LD44652p (sut1) in Drosophila melanogaster

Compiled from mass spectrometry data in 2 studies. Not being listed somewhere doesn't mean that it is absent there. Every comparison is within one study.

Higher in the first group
- whole third instar Drosophila melanogaster larvae | heterozygous atg2 mutation vs mtDNA mutator alone | 1.7× (n=4)

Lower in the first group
- whole third instar Drosophila melanogaster larvae | POLγ exonuclease-deficient mtDNA mutator vs tamas wild-type control | 1.8× (n=4)

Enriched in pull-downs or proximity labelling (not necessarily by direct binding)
- NeutrAvidin pull-downs of biotinylated proteins from fat body of non-ablated Drosophila melanogaster larvae, sampled at the 0 h time point | cytosolic V5-TurboID vs lacZ without TurboID | quantified only in cytosolic V5-TurboID (n=3)